Title: Arabidopsis thaliana FPGS2 Folylpolyglutamate synthase

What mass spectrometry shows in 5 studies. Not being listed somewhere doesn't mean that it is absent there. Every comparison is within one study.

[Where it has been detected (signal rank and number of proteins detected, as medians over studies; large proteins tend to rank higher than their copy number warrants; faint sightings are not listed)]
  whole plant  rank 3000 of 10000 (1 study)
  seedling  rank 3600 of 5600 (2 studies, 3300 to 4000)

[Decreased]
  carbon starvation vs control with carbon, in atg5 knockout — Arabidopsis thaliana plants — 1.9-fold (n=4)
  carbon starvation vs control with carbon, in atg7 knockout — Arabidopsis thaliana plants — 1.7-fold (n=4)
  nitrogen starvation vs control with nitrogen, in atg7 knockout — Arabidopsis thaliana plants — 2.3-fold (n=4)

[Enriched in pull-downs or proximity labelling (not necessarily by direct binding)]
  mtIF3-HA pull-down vs wild-type control pull-down — anti-HA pull-downs from mitochondria purified from Arabidopsis thaliana — quantified only in mtIF3-HA (n=2)